PA1046 – Beta-agarase, Pseudomonas aeruginosa

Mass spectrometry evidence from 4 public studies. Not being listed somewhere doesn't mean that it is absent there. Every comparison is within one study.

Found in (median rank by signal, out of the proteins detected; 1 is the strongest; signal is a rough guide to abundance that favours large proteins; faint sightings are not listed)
• cultured cells (Pseudomonas aeruginosa with Pseudomonas phage WCHPA-P1): no. 1900 of 3400 (1 study)
• cultured cells (Pseudomonas aeruginosa with Pseudomonas phage phiKZ): no. 2300 of 3300 (1 study)
• cultured cells: no. 2700 of 4000 (2 studies, 2500 to 2800)